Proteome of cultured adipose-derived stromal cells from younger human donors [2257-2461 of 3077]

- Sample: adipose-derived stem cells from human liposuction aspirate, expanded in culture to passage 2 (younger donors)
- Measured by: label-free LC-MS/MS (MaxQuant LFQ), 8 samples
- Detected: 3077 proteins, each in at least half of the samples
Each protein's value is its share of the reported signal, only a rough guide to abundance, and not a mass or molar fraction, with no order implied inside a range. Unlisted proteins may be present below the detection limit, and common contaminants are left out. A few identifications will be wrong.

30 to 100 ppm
ABHD10; ARFGAP2; ARFRP1; BST1; CLPB; DCTN3; EIF2B5; GIT2; GUK1; HK2; LARP4B; MOB4; MRPL3.
MRPS7; MSH6; NCOA5; NIT1; PMVK; POLR2A; PPP4R1; PQBP1; RPF2; SEC23B; SNX8; SPART; TENM3.
TMED5; UMPS; WASHC5.

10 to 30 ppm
ABCC1; ACADM; ADAM9; AFAP1; AKT1; ANKLE2; ANKRD13A; ANKRD17; ARL6IP1; ATL2; BIN1; CAMK2G; CAPN5; CCDC6.
CCN2; CD46; CDK11B; CEBPZ; CERCAM; CNPY3; CNPY4; CNRIP1; CPSF2; CPT1A; CRIM1; CRYBG1; CSK; CUL3.
DARS2; DCAF13; DDRGK1; DFFA; DHX29; DIAPH1; DNAJA3; ECHDC1; EFHD2; EIF2B1; ERGIC2; EXOC1; EXOSC10; EXOSC5.
EXOSC9; FADD; FAH; FAHD1; FAM162A; FAS; FDXR; FGF2; FHL3; FOCAD; GAK; GALK1; GEMIN5; GLYR1.
GNA13; GNAI1; GPC6; H1-0; HEBP2; HMGCS1; HSD17B11; HSPB8; HTATSF1; HTRA2; ILKAP; IMP3; ITGA11; ITGA6.
JMJD6; KDELR1; KIAA2013; LANCL2; LARP4; LPCAT1; LRRFIP2; LUC7L; LUZP1; LYAR; MAPK14; MAPRE2; MESD; MIA3.
MICAL2; MMP2; MPDU1; MRE11; MRPL17; MRPL24; MRPL28; MRPL38; MRPL46; MRPS23; MRPS27; MTX1; NAV1; NHERF2.
NHLRC2; NIPSNAP2; NMD3; NNT; NOC2L; NOSIP; NTMT1; NUCKS1; NUDCD1; NUDCD3; NUMB; NUP43; OS9; PAF1.
PAWR; PDS5A; PGAM5; PI4KA; PIGT; PLBD2; PLRG1; PNPT1; POLR2I; POP1; PPAN; PPID; PPP1R9B; PRKAG1.
PRPF38A; PRPSAP1; PRRX1; PTBP3; PTPA; PTRH2; PYM1; RBM12B; RELA; RFC5; RNF213; RPE; RRAGA/RRAGB; RRP1.
RSL24D1; RUFY1; RWDD1; SACM1L; SCAMP2; SEPTIN8; SKIC3; SLK; SNAP29; SNX5; SREK1; TBC1D15; THBD; THOC6.
TIMM23; TMED3; TMEM87B; TMF1; TRAPPC3; TSR1; TST; TXNDC9; UAP1L1; UBE2O; UBE2Z; UTP14A; UTP15; UTP4.
VPS18; VPS35L; VPS45; WASHC4; WBP11; WDR11; WDR55; XPO7.